Title: Rv1702c (Uncharacterized protein Rv1702cMb1728c) in Mycobacterium tuberculosis

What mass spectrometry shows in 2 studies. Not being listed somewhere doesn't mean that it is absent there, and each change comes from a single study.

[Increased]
• corramycin (0.125x MIC, 5 d) vs DMSO, in Mycobacterium tuberculosis H37Ra cells grown in 7H9 medium with OADC: 13-fold (n=4)

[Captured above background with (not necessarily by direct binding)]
• TB15.3 pull-down vs FLAG control, in anti-FLAG pull-downs from Mycobacterium tuberculosis H37Rv: 9.5-fold (n=3)
• mutant TB15.3 pull-down vs FLAG control, in anti-FLAG pull-downs from Mycobacterium tuberculosis H37Rv: 6.8-fold (n=3)